**NP_001033089 (peptidyl-prolyl cis-trans isomerase FKBP1A) in Sus scrofa**

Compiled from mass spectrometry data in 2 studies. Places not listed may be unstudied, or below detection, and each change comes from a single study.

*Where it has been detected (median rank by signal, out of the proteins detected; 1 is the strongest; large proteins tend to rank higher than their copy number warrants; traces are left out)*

adenohypophysis  #290 of 2600 (1 study)
liver  #350 of 1500 (1 study)

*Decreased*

liver of two-year-old female pigs | MIDY (mutant INS gene induced diabetes) vs wild type | 2× (n=4)